# Salmo salar rps29 40S ribosomal protein S29 [B5DFW3]

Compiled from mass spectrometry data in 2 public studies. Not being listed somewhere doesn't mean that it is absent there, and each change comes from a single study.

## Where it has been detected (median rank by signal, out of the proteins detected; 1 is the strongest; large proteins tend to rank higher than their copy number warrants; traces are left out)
pituitary gland	#450 of 9400 (1 study)
skin mucus	#440 of 860 (1 study)
telencephalon	#1500 of 9700 (1 study)
medulla oblongata	#1700 of 9100 (1 study)
optic tectum	#2100 of 9400 (1 study)
cerebellum	#2200 of 9300 (1 study)